Title: Danio rerio cd151 (Tetraspanin) [A0A8M2BLG9]

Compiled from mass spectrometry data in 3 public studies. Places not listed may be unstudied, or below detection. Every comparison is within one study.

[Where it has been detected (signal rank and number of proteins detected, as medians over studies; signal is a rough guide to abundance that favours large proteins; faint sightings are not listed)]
- ventricle	rank 1600 of 5000 (1 study)
- atrium	rank 2000 of 5300 (1 study)
- PAC2 cells	rank 3100 of 6400 (1 study)
- larval trunk	rank 3200 of 5700 (1 study)

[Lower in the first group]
- zebrafish PAC2 embryonic cell line cultured cells; day 14 (stationary phase) vs day 8 (exponential phase): 2.2× (n=4)
- zebrafish PAC2 embryonic cell line cultured cells; day 28 (late stationary phase) vs day 4 (early exponential phase): 1.9× (n=3)
- zebrafish PAC2 embryonic cell line cultured cells; day 18 (early stationary phase) vs day 7 (mid-exponential phase): 3.2× (n=3)